# TMPO (Uncharacterized protein), Gallus gallus

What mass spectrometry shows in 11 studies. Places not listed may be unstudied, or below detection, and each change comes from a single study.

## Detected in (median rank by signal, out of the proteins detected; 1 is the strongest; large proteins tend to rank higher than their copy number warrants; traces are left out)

- liver  rank 120 of 5300 (1 study)
- bursa of Fabricius (Gallus gallus with Reticuloendotheliosis virus)  rank 160 of 5600 (1 study)
- DT40 cells  rank 280 of 5100 (2 studies, 160 to 400)
- midbrain  rank 320 of 5800 (1 study)
- breast muscle  rank 610 of 1300 (1 study)
- skeletal muscle  rank 560 of 1000 (1 study)
- brain  rank 1700 of 6300 (1 study)
- chondrogenic micromass culture  rank 2100 of 5900 (1 study)
- embryonic fibroblasts  rank 1300 of 2300 (1 study)

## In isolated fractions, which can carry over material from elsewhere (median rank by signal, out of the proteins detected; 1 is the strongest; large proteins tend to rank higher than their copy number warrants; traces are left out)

- DT40 cells, chromatin  rank 130 of 4200 (1 study)

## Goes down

- day 15 vs day 1 of chondrogenic culture, in chondrogenic micromass cultures from chicken embryonic limb bud chondroprogenitor cells: quantified only in Day 1 (n=3)
- day 6 vs day 1 of chondrogenic culture, in chondrogenic micromass cultures from chicken embryonic limb bud chondroprogenitor cells: quantified only in Day 1 (n=3)

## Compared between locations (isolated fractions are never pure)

- migrasomes (collagen) vs cell body, in Gallus gallus embryo cells: 2.1× lower (n=3)
- migrasomes (trypsin) vs cell body, in Gallus gallus embryo cells: 2.5× lower (n=2)